Title: Saccharomyces cerevisiae TRM5 – tRNA (guanine(37)-N(1))-methyltransferase

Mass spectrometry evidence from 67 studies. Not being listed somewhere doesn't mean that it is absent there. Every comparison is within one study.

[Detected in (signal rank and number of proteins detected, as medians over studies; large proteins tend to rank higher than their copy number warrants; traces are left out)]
  cultured cells  no. 1400 of 3400 (62 studies, middle half 1200 to 1700)

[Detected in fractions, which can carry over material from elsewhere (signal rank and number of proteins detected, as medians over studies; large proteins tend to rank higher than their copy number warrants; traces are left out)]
  cultured cells, ribosomes  no. 300 of 1900 (1 study)
  cultured cells, soluble fraction  no. 740 of 2700 (1 study)

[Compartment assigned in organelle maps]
  nucleus  yeast cells
  cytosol  yeast cells

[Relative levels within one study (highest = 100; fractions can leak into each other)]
  fractions of cultured cells: 100 kDa filter retentate 100, 50 kDa filter retentate 34, 30 kDa filter retentate 4
  fractions of cultured cells: cytosol 100, 3,000 g pellet 49, 1,000 g pellet 45, 6,000 g pellet 25, down to 78,000 g pellet 1

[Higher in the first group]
  42 °C for 60 min vs 25 °C, Hsf1-depleted Msn2/4-deleted cells, in Saccharomyces cerevisiae cells: 4.8× (n=3)
  2 h recovery vs YPE growth, wild type, in Saccharomyces cerevisiae cells: 1.5× (n=3)

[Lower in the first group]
  tunicamycin (4 h) vs untreated, in wild-type Saccharomyces cerevisiae cells grown in SCD medium: 1.7× (n=4)

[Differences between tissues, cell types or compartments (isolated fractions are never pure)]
  Rtn1-isolated ER membranes vs whole cell lysate, in Saccharomyces cerevisiae cells expressing Rtn1 bait grown in SCD complete medium: 3.6× lower (n=3)